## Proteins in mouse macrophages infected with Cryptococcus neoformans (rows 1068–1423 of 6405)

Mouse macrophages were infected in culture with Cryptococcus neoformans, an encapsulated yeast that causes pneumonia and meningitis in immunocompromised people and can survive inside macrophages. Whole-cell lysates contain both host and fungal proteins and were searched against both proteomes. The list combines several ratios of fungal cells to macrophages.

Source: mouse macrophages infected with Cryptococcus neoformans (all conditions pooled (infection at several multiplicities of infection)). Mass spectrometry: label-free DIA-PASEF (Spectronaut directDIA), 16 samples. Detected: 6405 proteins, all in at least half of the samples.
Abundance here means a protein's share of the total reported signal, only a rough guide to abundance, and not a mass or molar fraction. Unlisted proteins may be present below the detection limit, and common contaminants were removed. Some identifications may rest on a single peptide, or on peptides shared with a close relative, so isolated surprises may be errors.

Gpd2: 120 ppm; Ostf1: 120 ppm; Dctn3: 120 ppm; Dlgap4: 120 ppm; CNJ01920 from Cryptococcus neoformans: 120 ppm; Plcg2: 120 ppm; Actr1b: 120 ppm; Psmb8: 120 ppm; Asph: 120 ppm; Gapvd1: 120 ppm; Gnl3: 120 ppm; Yme1l1: 120 ppm; Ogdh: 120 ppm; Ogt: 110 ppm; Atp6v0a1: 110 ppm; Ggnbp2: 110 ppm; Pqbp1: 110 ppm; Erp44: 110 ppm; Pgrmc2: 110 ppm; CNC06940 from Cryptococcus neoformans: 110 ppm; Ube2c: 110 ppm; Cyrib: 110 ppm; Bzw2: 110 ppm; Wdr77: 110 ppm; Poldip2: 110 ppm; Preb: 110 ppm; Exosc9: 110 ppm; Nxf1: 110 ppm; Tm9sf3: 110 ppm; Gpd1l: 110 ppm.
Phf5a: 110 ppm; Sptbn1: 110 ppm; Psip1: 110 ppm; Rfc3: 110 ppm; Rasgrp2: 110 ppm; Mtdh: 110 ppm; Hp1bp3: 110 ppm; Nup160: 110 ppm; Cd63: 110 ppm; Npm3: 110 ppm; Rab5b: 110 ppm; Ap1g2: 110 ppm; Aimp1: 110 ppm; Agps: 110 ppm; Smc4: 110 ppm; Mki67: 110 ppm; Gcn1: 110 ppm; Nup98: 110 ppm; Prpf3: 110 ppm; Ppm1g: 110 ppm; Rfc2: 110 ppm; Scly: 110 ppm; P4ha1: 110 ppm; Sucla2: 110 ppm; Rtn4: 110 ppm; Rrp15: 110 ppm; Lnpep: 110 ppm; Sec13: 110 ppm; Elmo1: 110 ppm; Maoa: 110 ppm.
Sms: 110 ppm; Eif2b4: 110 ppm; Arf4: 110 ppm; Farsa: 110 ppm; Baz1a: 110 ppm; Acaca: 110 ppm; Lims1: 110 ppm; Cyp51a1: 110 ppm; Mrpl43: 110 ppm; Ranbp3: 110 ppm; Smchd1: 110 ppm; Bin1: 110 ppm; Pycr2: 110 ppm; Psph: 100 ppm; Zc3h11a: 100 ppm; Hsd17b10: 100 ppm; Celf2: 100 ppm; Lsm6: 100 ppm; Mrpl11: 100 ppm; Supt6h: 100 ppm; Brox: 100 ppm; Sart1: 100 ppm; Ppp1cb: 100 ppm; Cfdp1: 100 ppm; Nln: 100 ppm; Gnaq: 100 ppm; Kpna1: 100 ppm; Pdcd10: 100 ppm; Dlat: 100 ppm; Dnaja3: 100 ppm.
Gnai3: 100 ppm; Arhgap17: 100 ppm; Raver1: 100 ppm; Mtx1: 100 ppm; Supt4h1a/Supt4h1b: 100 ppm; CNB03500 from Cryptococcus neoformans: 100 ppm; Uso1: 100 ppm; Pole3: 100 ppm; Timm8a1: 100 ppm; Gtf2f2: 100 ppm; Nckap1l: 100 ppm; Psmg1: 100 ppm; Spns1: 100 ppm; Osbpl8: 100 ppm; Znrd2: 100 ppm; Sh3pxd2b: 100 ppm; CNL03930 from Cryptococcus neoformans: 100 ppm; Srp54: 100 ppm; Nras: 100 ppm; Gtf2f1: 100 ppm; Gpx1: 100 ppm; Mapk1: 99 ppm; Ddx18: 99 ppm; Mat2b: 99 ppm; Hgh1: 98 ppm; Vamp8: 98 ppm; Ddx54: 98 ppm; Twf2: 98 ppm; Nip7: 98 ppm; Spcs1: 98 ppm.
Pus1: 98 ppm; Pnpt1: 98 ppm; Msh6: 98 ppm; Ecpas: 97 ppm; Rrbp1: 97 ppm; Uhrf1: 97 ppm; Pycr3: 97 ppm; Emg1: 97 ppm; Dbnl: 97 ppm; Gmpr2: 97 ppm; Numa1: 97 ppm; Rrp12: 97 ppm; Txnrd1: 97 ppm; CNJ00800 from Cryptococcus neoformans: 97 ppm; Myo1e: 96 ppm; Apip: 96 ppm; Ly9: 96 ppm; CNB00900 from Cryptococcus neoformans: 96 ppm; Anp32e: 96 ppm; Gnas: 96 ppm; Plxnb2: 95 ppm; Pelp1: 95 ppm; Dap3: 95 ppm; Me2: 95 ppm; Stat1: 95 ppm; Rpa3: 95 ppm; Aldh16a1: 95 ppm; CNA07260 from Cryptococcus neoformans: 95 ppm; Mapk3: 95 ppm; Pals2: 95 ppm.
Rabif: 95 ppm; Ppp2r2a: 95 ppm; Prkcd: 95 ppm; CNA00560 from Cryptococcus neoformans: 94 ppm; Tpm2: 94 ppm; Atp5mj: 94 ppm; Gcat: 94 ppm; Igsf8: 94 ppm; Vcl: 94 ppm; Stom: 93 ppm; Nudt21: 93 ppm; Vapb: 93 ppm; Sacm1l: 93 ppm; Gar1: 93 ppm; Eif3h: 93 ppm; Nup88: 93 ppm; Ap3b1: 93 ppm; TEF3 from Cryptococcus neoformans: 92 ppm; Smpdl3b: 92 ppm; Bpnt1: 92 ppm; Ndufa13: 92 ppm; Gtf2b: 92 ppm; Pdcl2: 92 ppm; CNB02750 from Cryptococcus neoformans: 92 ppm; Mavs: 92 ppm; G3bp2: 92 ppm; Iars2: 92 ppm; Elp2: 92 ppm; Arl2: 92 ppm; Tmx1: 91 ppm.
Arhgef2: 91 ppm; Cyb5b: 91 ppm; Rad23b: 91 ppm; Surf4: 91 ppm; Arl6ip1: 91 ppm; CNG00860 from Cryptococcus neoformans: 91 ppm; Cox5a: 91 ppm; Acat2: 91 ppm; Tmlhe: 91 ppm; CNH01270 from Cryptococcus neoformans: 91 ppm; Vrk1: 91 ppm; Isoc1: 91 ppm; Ak3: 91 ppm; Mpp1: 91 ppm; FAM120A: 91 ppm; Fkbp11: 90 ppm; Arpc5l: 90 ppm; Rhog: 90 ppm; Nup37: 90 ppm; Dimt1: 90 ppm; Pwp2: 90 ppm; Ndufs3: 90 ppm; Edf1: 90 ppm; Myef2: 90 ppm; Casp1: 90 ppm; Nol11: 90 ppm; Rock2: 90 ppm; Napa: 89 ppm; Cbx3: 89 ppm; Lyn: 89 ppm.
Esyt1: 89 ppm; Cst3: 89 ppm; Mlec: 89 ppm; CNA03160 from Cryptococcus neoformans: 89 ppm; Rab5c: 89 ppm; Mcts1: 89 ppm; Mrpl14: 89 ppm; Pdcl3: 89 ppm; Hk3: 89 ppm; Gna13: 89 ppm; S100a10: 88 ppm; Cnpy2: 88 ppm; Hexb: 88 ppm; Mrps34: 88 ppm; Txndc12: 88 ppm; Cdc123: 88 ppm; Wdr18: 88 ppm; Exosc10: 87 ppm; CNE03550 from Cryptococcus neoformans: 87 ppm; Mrpl22: 87 ppm; Wasf2: 87 ppm; Grk2: 87 ppm; Sf3a1: 87 ppm; Psmc5: 87 ppm; P3h1: 87 ppm; Cd14: 87 ppm; Rpl7l1: 87 ppm; Rexo2: 87 ppm; Polr2a: 87 ppm; Kpna6: 87 ppm.
CND02780 from Cryptococcus neoformans: 87 ppm; Prpf4: 87 ppm; Xpo1: 87 ppm; Hspbp1: 87 ppm; Mtx2: 87 ppm; Gnl1: 86 ppm; Ddx41: 86 ppm; Itgb1: 86 ppm; Mrpl21: 86 ppm; Acad9: 86 ppm; Nle1: 86 ppm; Mrps22: 86 ppm; Atp2b1: 86 ppm; Npc2: 86 ppm; Qtrt1: 86 ppm; Mmut: 86 ppm; Gps1: 85 ppm; Ubxn1: 85 ppm; Nptn: 85 ppm; Arrb1: 85 ppm; Ufd1: 85 ppm; Vps11: 85 ppm; Cybb: 84 ppm; Mrpl15: 84 ppm; Pdap1: 84 ppm; Larp4b: 84 ppm; Lrrc47: 84 ppm; Fv4: 84 ppm; Commd3: 84 ppm; Nt5c3b: 84 ppm.
CNF01340 from Cryptococcus neoformans: 84 ppm; Acin1: 84 ppm; Echs1: 84 ppm; Snrpb/Snrpn: 84 ppm; Luc7l: 83 ppm; Lman1: 83 ppm; Fdx2: 83 ppm; Mrpl28: 83 ppm; Atxn2l: 83 ppm; Snrpe: 83 ppm; Slc2a1: 83 ppm; Tbc1d15: 82 ppm; Usp7: 82 ppm; CNK01050 from Cryptococcus neoformans: 82 ppm; S100a13: 82 ppm; Cox7a2: 82 ppm; Fxr1: 82 ppm; Cltb: 82 ppm; Aco1: 82 ppm; Lpxn: 82 ppm; Sec23ip: 82 ppm; Tomm70: 82 ppm; CNG01100 from Cryptococcus neoformans: 82 ppm; Ap2a2: 82 ppm; Vkorc1: 82 ppm; Grcc10: 82 ppm; Snrpd1: 81 ppm; Clint1: 81 ppm; Taok3: 81 ppm; Cbr3: 81 ppm.
Cebpb: 81 ppm; Smyd5: 81 ppm; Actl6a: 81 ppm; Rab27a: 81 ppm; Afg3l2: 81 ppm; Cdkn2aipnl: 81 ppm; Vps35l: 81 ppm; Dnajc9: 81 ppm; Dctn1: 81 ppm; Septin7: 81 ppm; Flii: 80 ppm; Spg21: 80 ppm; Itpa: 80 ppm; Hspa4l: 80 ppm; Swi5: 80 ppm; Gatad2b: 80 ppm; Ndufv2: 80 ppm; Colec12: 80 ppm; Plpbp: 80 ppm; Nup50: 80 ppm; Bag6: 80 ppm; Alad: 80 ppm; Blvrb: 80 ppm; Zc3hav1: 79 ppm; Rbpj: 79 ppm; Csnk2a1: 79 ppm; Ccdc22: 79 ppm; Mrpl57: 79 ppm; Abcb1b: 79 ppm; Scarb1: 79 ppm.
Lsm8: 79 ppm; Galnt7: 79 ppm; Npepl1: 79 ppm; Arf6: 79 ppm; Stt3a: 79 ppm; Tbl3: 79 ppm; Cnpy3: 79 ppm; Bcat1: 78 ppm; Ubap2: 78 ppm; Dock8: 78 ppm; Clpx: 78 ppm; Emc1: 78 ppm; Gclc: 78 ppm; CNH02050 from Cryptococcus neoformans: 78 ppm; Rprd2: 78 ppm; Mettl1: 78 ppm; Cdk11b: 78 ppm; Ubqln1: 78 ppm; Arln: 78 ppm; Ass1: 78 ppm; B4galnt1: 78 ppm; CNG00170 from Cryptococcus neoformans: 78 ppm; Naa25: 78 ppm; Nit2: 78 ppm; Ivd: 77 ppm; Lzic: 77 ppm.